**SEH1L – Nucleoporin SEH1 in Bos taurus**

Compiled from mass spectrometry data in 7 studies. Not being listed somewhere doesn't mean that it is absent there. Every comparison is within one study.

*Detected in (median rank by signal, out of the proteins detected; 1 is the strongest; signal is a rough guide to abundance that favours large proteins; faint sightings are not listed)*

• soft palate epithelial cells (Bos taurus with Foot-and-mouth disease virus): rank 1200 of 2400 (1 study)
• anterior pituitary: rank 1900 of 3800 (1 study)
• granulosa cells: rank 2300 of 4100 (1 study)
• testis: rank 2800 of 4400 (1 study)
• arcuate nucleus: rank 2800 of 4300 (1 study)
• myoblasts: rank 3300 of 4800 (1 study)

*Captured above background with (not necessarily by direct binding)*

• immunoprecipitates from bovine testis | anti-alpha4s pull-down vs OX8 control antibody pull-down | 4.4× (n=4)